# Tmtc3 – Protein O-mannosyl-transferase TMTC3, Mus musculus [Q8BRH0]

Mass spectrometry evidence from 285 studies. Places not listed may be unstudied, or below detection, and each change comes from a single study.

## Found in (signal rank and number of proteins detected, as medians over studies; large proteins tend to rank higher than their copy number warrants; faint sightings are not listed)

MH22a cells: no. 780 of 6300 (1 study)
hepatoma cells: no. 1100 of 8600 (1 study)
subcutaneous adipose tissue: no. 1100 of 8700 (1 study)
muscle stem cells: no. 930 of 5900 (2 studies, 720 to 1100)
podocytes: no. 940 of 5500 (2 studies, 440 to 1400)
visceral adipose tissue: no. 1200 of 8700 (1 study)
lymph node fibroblastic reticular cells: no. 830 of 2800 (1 study)
lung fibroblasts: no. 1400 of 7100 (1 study)
pulmonary artery smooth muscle cells: no. 830 of 2200 (1 study)
liver sinusoidal endothelial cells: no. 1500 of 6500 (1 study)
glomeruli: no. 1900 of 9700 (1 study)
CLU177 cells: no. 1300 of 4100 (1 study)
pancreatic islets: no. 1600 of 5900 (5 studies, 780 to 1900)
pericytes: no. 1400 of 5000 (1 study)
fibroblasts: no. 1600 of 6400 (2 studies, 1100 to 2200)
bEnd.3 cells: no. 1500 of 5300 (2 studies, 1500 to 1600)
NIH-3T3 cells: no. 1500 of 4900 (7 studies, 180 to 1700)
tenocytes: no. 1700 of 6200 (1 study)
ML-1 cells: no. 1800 of 7000 (1 study)
cardiac endothelial cells: no. 1000 of 2100 (1 study)
pancreas: no. 1900 of 7400 (2 studies, 1700 to 2100)
embryonic fibroblasts: no. 1700 of 5900 (22 studies, middle half 1300 to 1900)
mesangial cells: no. 1400 of 3500 (1 study)
embryo head: no. 2000 of 7400 (1 study)
calvarial osteoblasts: no. 1700 of 4800 (1 study)
aortic root: no. 1200 of 2400 (1 study)
cardiac outflow tract: no. 1900 of 6200 (1 study)
LLC cells: no. 1800 of 5500 (1 study)
gastric epithelial cells: no. 1600 of 4400 (1 study)
cortical astrocytes: no. 2000 of 6500 (1 study)
brown adipose tissue: no. 1700 of 4700 (5 studies, 990 to 4000)
fetal liver HSPCs: no. 1600 of 3800 (1 study)
adipose tissue: no. 2100 of 6500 (1 study)
TtT/GF cells: no. 1200 of 2000 (1 study)
primary myoblasts: no. 1900 of 5000 (2 studies, 1800 to 1900)
B16-F10 cells: no. 2300 of 7400 (1 study)
glomerular endothelial cells: no. 1700 of 4000 (1 study)
skin fibroblasts: no. 2000 of 5400 (1 study)
glomerulus: no. 2000 of 5100 (4 studies, 940 to 3300)
hepatocytes: no. 2400 of 7700 (2 studies, 1500 to 3300)
Y1 cells: no. 1600 of 3400 (1 study)
liver endothelial cells: no. 1800 of 4100 (1 study)
IMG microglial cells: no. 2500 of 7700 (2 studies, 1100 to 3800)
bone marrow-derived dendritic cells: no. 1400 of 2600 (1 study)
mIMCD-3 cells: no. 1900 of 4700 (1 study)
Neuro-2a cells: no. 2400 of 7200 (2 studies, 1900 to 2900)
colon epithelial cells: no. 2000 of 4700 (5 studies, 1500 to 3000)
MEF cells: no. 2100 of 5100 (1 study)
thoracic aorta: no. 2600 of 7900 (1 study)
spermatocytes: no. 2400 of 7000 (1 study)
C2C12 cells: no. 2300 of 6100 (2 studies)
LM3 cells: no. 2300 of 5800 (1 study)
dorsal root ganglion: no. 2600 of 7900 (3 studies, 1900 to 2900)
GT1-7 cells: no. 1900 of 3700 (1 study)
kidney glomerulus: no. 2900 of 8800 (1 study)
colon epithelium (Mus musculus with Citrobacter rodentium): no. 2500 of 6300 (1 study)
cortical thymic epithelial cells: no. 1700 of 2900 (1 study)
Hepa 1-6 cells: no. 2500 of 6100 (2 studies, 2000 to 3000)
MIN6 cells: no. 2400 of 5600 (2 studies, 2000 to 2800)
synovial fluid cells: no. 1800 of 3100 (1 study)
brain endothelial cells: no. 2400 of 5500 (3 studies, 2400 to 3000)
sperm: no. 2100 of 4200 (1 study)
liver-recruited macrophages: no. 2200 of 4600 (1 study)
E0771 cells: no. 2600 of 6000 (1 study)
lung: no. 2700 of 6300 (13 studies, middle half 2100 to 2800)
paw skin: no. 2800 of 6900 (2 studies, 2700 to 3000)
bone marrow-derived dendritic cells (Mus musculus with Murine coronavirus): no. 1700 of 2600 (1 study)
kidney tubules: no. 2700 of 6100 (2 studies, 1100 to 4200)
hippocampus: no. 2800 of 6400 (4 studies, 450 to 3500)
alveolar type 2 cells: no. 2100 of 3700 (1 study)
astrocytes: no. 2900 of 6800 (2 studies, 1500 to 4300)
spermatogonia: no. 2800 of 5900 (2 studies, 2500 to 3000)
Paneth cells (Mus musculus with Salmonella enterica): no. 2400 of 4600 (1 study)
NSC-34 cells: no. 2900 of 6300 (1 study)
heart: no. 2500 of 4900 (6 studies, 2000 to 4200)
diaphragm: no. 2900 of 6100 (1 study)
large intestine: no. 3200 of 7300 (1 study)
intestinal organoids: no. 2700 of 5300 (2 studies, 2300 to 3100)
AML12 cells: no. 2800 of 5600 (2 studies, 2000 to 3500)
colon: no. 3500 of 8800 (3 studies, 2900 to 3500)
heart left ventricle: no. 2500 of 4700 (2 studies, 2500 to 2600)
anterior presomitic mesoderm: no. 3200 of 7500 (1 study)
forebrain: no. 3300 of 7600 (1 study)
Paneth cells: no. 2600 of 4600 (1 study)
cortical GFP-negative cells: no. 2600 of 4700 (1 study)
submandibular gland: no. 2400 of 3900 (1 study)
right ventricle: no. 2700 of 5100 (1 study)
bone marrow neutrophils: no. 2300 of 3400 (1 study)
back skin: no. 2300 of 3600 (1 study)
forepaw: no. 2300 of 3500 (1 study)
liver: no. 3000 of 5900 (32 studies, middle half 2500 to 3600)
tendon: no. 2400 of 3600 (1 study)
gastruloids: no. 2900 of 5500 (1 study)
aorta: no. 2700 of 4600 (2 studies, 2500 to 2900)
sublingual gland: no. 2500 of 3900 (1 study)
N9 microglia: no. 3200 of 6300 (1 study)
right atrium: no. 3000 of 5500 (2 studies, 2700 to 3200)
KP-1 cells: no. 2400 of 3600 (1 study)
ovary: no. 3300 of 6900 (2 studies, 3100 to 3600)
somites: no. 3500 of 7500 (1 study)
stomach: no. 3500 of 7700 (3 studies, 2500 to 3700)
embryonic stem cells: no. 2900 of 5300 (18 studies, middle half 2400 to 3400)
cardiomyocytes: no. 3000 of 5500 (1 study)
preosteoclasts: no. 3000 of 5600 (1 study)
proximal colon: no. 3100 of 5900 (1 study)
intestinal epithelial cells: no. 3500 of 7300 (1 study)
distal colon: no. 3200 of 6000 (1 study)
left atrium: no. 3000 of 5300 (2 studies, 2600 to 3400)
forebrain excitatory neurons: no. 2800 of 4700 (1 study)
macrophages: no. 3100 of 5500 (2 studies, 2800 to 3400)
bone marrow-derived macrophages: no. 3400 of 6300 (5 studies, 2600 to 4800)
ileum: no. 3400 of 6100 (1 study)
cortex: no. 3500 of 6700 (1 study)
hippocampal neurons: no. 3700 of 7300 (2 studies, 3200 to 4200)
small intestine epithelium: no. 3000 of 4900 (1 study)
CGR8 cells: no. 3400 of 6000 (1 study)
sciatic nerve: no. 3700 of 7000 (3 studies, 1500 to 3700)
kidney: no. 3600 of 6700 (9 studies, middle half 2900 to 3900)
embryo: no. 3400 of 5700 (1 study)
B16 cells: no. 3300 of 5600 (1 study)
mast cells: no. 3600 of 6600 (1 study)
spinal cord neural stem cells: no. 3300 of 5400 (1 study)
J774A.1 cells: no. 3500 of 5900 (1 study)
pancreatic cancer organoids: no. 3200 of 5100 (1 study)
cortical neurons: no. 3800 of 6900 (3 studies, 3500 to 4500)
head: no. 3500 of 5800 (1 study)
small intestine: no. 3800 of 6900 (1 study)
gonadal white adipocytes: no. 4000 of 7600 (1 study)
testis: no. 4100 of 7800 (2 studies, 2500 to 5600)
pluripotent stem cells: no. 3900 of 7000 (1 study)
primary neurons: no. 4400 of 9200 (1 study)
subcutaneous white adipose tissue: no. 3600 of 6100 (3 studies, 3500 to 4700)
spinal cord stem cell cultures: no. 3300 of 4900 (1 study)
posterior presomitic mesoderm: no. 4000 of 7400 (1 study)
retina: no. 4100 of 7500 (2 studies, 3300 to 5000)
splenic red pulp macrophages: no. 3800 of 6400 (1 study)
RAW264.7 cells: no. 3800 of 6200 (1 study)
peritoneal macrophages: no. 4000 of 6800 (1 study)
striatum: no. 4600 of 8800 (1 study)
cultured microglia: no. 4100 of 7000 (1 study)
gonadal adipose tissue: no. 3900 of 6400 (1 study)
immortalized bone marrow-derived macrophages: no. 3700 of 5600 (2 studies, 3000 to 4400)
lung adenocarcinoma cells: no. 3700 of 5500 (1 study)
cerebellum: no. 4000 of 6600 (3 studies, 3100 to 4900)
pancreatic cancer cells: no. 4400 of 7100 (1 study)
microglia: no. 4500 of 7200 (4 studies, 4200 to 4700)
prefrontal cortex: no. 4300 of 6400 (1 study)
cerebral cortex: no. 4600 of 7100 (4 studies, 4400 to 4900)
BV-2 cells: no. 4600 of 7100 (2 studies, 4300 to 4900)
spleen: no. 5000 of 8300 (5 studies, 3400 to 5600)
MutuDC cells: no. 4500 of 6400 (1 study)
bone marrow: no. 4900 of 7600 (2 studies, 4100 to 5600)
brain: no. 5000 of 7600 (5 studies, 2300 to 5600)
intestine: no. 5100 of 8000 (1 study)
spinal cord macrophages: no. 5200 of 8400 (1 study)
thymus: no. 5200 of 7900 (2 studies, 5100 to 5200)
thalamus: no. 5900 of 8800 (1 study)

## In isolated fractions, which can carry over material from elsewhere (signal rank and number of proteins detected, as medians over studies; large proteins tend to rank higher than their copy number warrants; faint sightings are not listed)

B16-F10 cells, protein aggregates: no. 180 of 1400 (1 study)
GT1-7 cells, light organelle pellet: no. 870 of 3500 (1 study)
embryonic fibroblasts, membranes: no. 920 of 3700 (1 study)
GT1-7 cells, mitochondria: no. 930 of 3400 (1 study)
mesothelial cells, membranes: no. 1300 of 6000 (1 study)
small intestinal epithelial cells, membranes: no. 1800 of 6400 (1 study)
bone marrow, membranes: no. 2700 of 8900 (1 study)

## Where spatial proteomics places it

endoplasmic reticulum and golgi apparatus: E14TG2a cells
endoplasmic reticulum: cortical neurons

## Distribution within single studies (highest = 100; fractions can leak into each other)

kidney 100, liver 88, brain 47
stomach 100, lung 87, large intestine 73, spleen 64, down to liver 31
sciatic nerve 100, dorsal root ganglion 67, paw skin 33, dorsal spinal cord 4
fractions of neural stem cells: nucleus 100, whole 59, cytosol 14
fractions of 4T1 cells: motile vesicles 100, 2800 g pellet 71, blebbisomes 42, large extracellular vesicles 14, down to small extracellular vesicles 2

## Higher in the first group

Compound 27 Elovl1 inhibitor (7 days) vs vehicle [membrane fraction of bone marrow cells from INR leukemic mice co-cultured with bone marrow endothelial cells]: 1.7x (n=3)
wild-type C. rodentium-attached cells (6 dpi) vs uninfected [EpCAM+ colonic epithelial cells sorted from distal colon of C57BL/6 mice]: 1.5x (n=3)
CRM12 C. rodentium-attached cells (6 dpi) vs uninfected [EpCAM+ colonic epithelial cells sorted from distal colon of C57BL/6 mice]: 1.5x (n=3)
CYLD-deficient vs wild-type, day 3 of reprogramming [mouse embryonic fibroblasts and early iPSC colonies during reprogramming with Yamanaka factors]: 1.8x (n=3)
CYLD-deficient vs wild-type, day 4 of reprogramming [mouse embryonic fibroblasts and early iPSC colonies during reprogramming with Yamanaka factors]: 1.8x (n=3)
bleomycin vs saline, in Vcan heterozygous mice [lung tissue of mice]: 1.9x (n=3)
osmotic stress (sucrose 450 mosm/L, 24 h) vs control medium, both mock transfected [mouse embryonic fibroblast (MEF) cells]: 1.6x (n=5)
8F mini-oocytes (day 21) vs in vivo fully grown oocytes [oocyte-like cells (mini-oocytes) induced in culture from mouse embryonic stem cells vs fully grown oocytes collected from ovaries of mice]: 2.1x (n=3)
high-fat diet, L-NAME and chronic hypoxia vs standard chow diet [right ventricle of adult mice]: 1.6x (n=4)
chronic hypoxia added to high-fat diet and L-NAME vs high-fat diet and L-NAME alone [right ventricle of adult mice]: 1.8x (n=5)

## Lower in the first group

4 weeks vs 1 week of age [brain of C57BL/6J mice]: 2x (n=9)
Emc3 knockout vs floxed control [brown adipose tissue of mice]: 1.5x (n=3)
epithelial Dhps deletion vs floxed control, both infected with Citrobacter rodentium [isolated colonic epithelial cells of mice]: 6x (n=3)
day 3 vs day 0 of reprogramming, wild-type [mouse embryonic fibroblasts and early iPSC colonies during reprogramming with Yamanaka factors]: 2.3x (n=3)
day 3 vs day 0 of reprogramming, CYLD-deficient [mouse embryonic fibroblasts and early iPSC colonies during reprogramming with Yamanaka factors]: 1.8x (n=3)
Clpp knockout plus Lonp1 knockdown vs control [immortalized mouse embryonic fibroblasts]: 1.9x (n=3)
48 h of epiblast-like cell induction vs untreated [mouse embryonic stem cells (E14TG2a) differentiated towards epiblast-like cells]: 1.8x (n=4)
72 h of epiblast-like cell induction vs untreated [mouse embryonic stem cells (E14TG2a) differentiated towards epiblast-like cells]: 2.3x (n=4)
epiblast-like stem cells (72 h) vs 2iL ground state [mouse E14Tg2a embryonic stem cells]: 1.7x (n=3)
2iL to serum/LIF for 7 days vs 2iL [mouse E14Tg2a embryonic stem cells]: 1.6x (n=3)
heterozygous Chchd10 mutant knock-in vs wild type [heart tissue of mice]: 1.6x (n=4)
differentiated enterocyte-like state (Wnt inhibition with IWP-2) vs crypt-like state (Wnt stimulation with CHIR99021) [mini-gut organoids grown from mouse Lgr5+ intestinal stem cells in Matrigel]: 1.6x (n=3)
differentiated (Wnt inhibition, IWP-2) vs crypt-like (Wnt stimulation, CHIR99021) [mini-gut organoids grown in Matrigel from mouse Lgr5+ intestinal stem cells]: 1.7x (n=3)
4 weeks vs 1 week of age [kidney of C57BL/6J mice]: 1.6x (n=10)
hepatocyte Tsc1 knockout with RagA GTP vs wild type [livers of adult female mice after 24 h fasting]: 1.3x (n=4)
IgE and IL-4 vs untreated [cultured primary mouse mast cells]: 1.6x (n=4)
IgE and IL-33 vs untreated [cultured primary mouse mast cells]: 2.5x (n=4)
IL-4 and IL-33 vs untreated [cultured primary mouse mast cells]: 2.1x (n=4)
IgE, IL-4 and IL-33 vs untreated [cultured primary mouse mast cells]: 2.5x (n=4)
4F mini-oocytes (day 21) vs in vivo fully grown oocytes [oocyte-like cells (mini-oocytes) induced in culture from mouse embryonic stem cells vs fully grown oocytes collected from ovaries of mice]: 2.4x (n=3)
valinomycin with oleic acid vs valinomycin alone [mouse NIH-3T3 fibroblasts]: 2.6x (n=3)
14-week-old vs 4-week-old females [sciatic nerve of C57BL/6J mice]: 1.5x (n=3)

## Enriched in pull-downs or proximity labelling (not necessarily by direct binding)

biotin added vs no biotin, after yeast cell uptake [streptavidin pull-downs from mouse MuTuDC dendritic cells expressing TurboID-IRAP]: 12x (n=4)

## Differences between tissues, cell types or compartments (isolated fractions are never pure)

MoVes vs small EVs [extracellular vesicles from mouse 4T1 breast cancer cells]: 71x higher (n=3)
MoVes vs large EVs [extracellular vesicles from mouse 4T1 breast cancer cells]: 6.2x higher (n=3)
brain capillary fraction vs whole brain lysate [Mus musculus]: 5.2x higher (n=4)
isolated brain endothelial cells vs full brain tissue [Mus musculus]: 20x higher (n=4)
GFP-positive interneurons vs GFP-negative cells, both sham [Mus musculus]: 4x higher (n=6)
dorsal spinal cord vs dorsal root ganglia [Mus musculus]: 17x lower (n=6)
kidney vs brain [Mus musculus]: 2.1x higher (n=2)
liver vs brain [Mus musculus]: 1.9x higher (n=2)
lung vs liver, ZT7 [Mus musculus nuclear extract]: 2.3x higher (n=3)
nucleus vs whole cell input [mouse neural stem cells]: 1.5x higher (n=4)
nucleus vs cytosol [mouse neural stem cells]: 6.6x higher (n=4)